**Mus musculus Zinc finger protein 579 (Znf579)**

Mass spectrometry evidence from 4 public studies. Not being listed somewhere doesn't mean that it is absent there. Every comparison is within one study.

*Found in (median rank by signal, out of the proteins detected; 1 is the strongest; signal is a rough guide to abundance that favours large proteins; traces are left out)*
- primary neurons: #5600 of 9200 (1 study)
- lung: #6500 of 9700 (1 study)

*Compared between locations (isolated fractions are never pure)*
- mouse neural stem cells; nucleus vs whole cell input: 2.8-fold higher (n=4)
- mouse neural stem cells; nucleus vs cytosol: 2-fold higher (n=4)

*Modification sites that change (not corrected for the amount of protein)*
- S486 phosphorylation (Q80VM4): mouse Ba/F3 cells expressing FLT3-ITD with the insertion in the juxtamembrane domain; quizartinib (24 h) vs untreated: 2.1-fold higher (n=4)